MMP0166 (MatE family member (Drug/sodium antiporters)) in Methanococcus maripaludis

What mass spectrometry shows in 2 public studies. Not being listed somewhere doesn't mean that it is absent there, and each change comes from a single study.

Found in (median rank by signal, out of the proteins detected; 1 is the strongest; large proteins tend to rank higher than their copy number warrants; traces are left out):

- cultured cells [rank 610 of 1200 (2 studies, 470 to 760)]
- cultured cells (Methanococcus maripaludis with Desulfovibrio vulgaris) [rank 1800 of 3000 (1 study)]

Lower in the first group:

- HR2 coculture sample 300 vs ancestral coculture, in syntrophic coculture of Methanococcus maripaludis and Desulfovibrio vulgaris: 4.5-fold (n=5)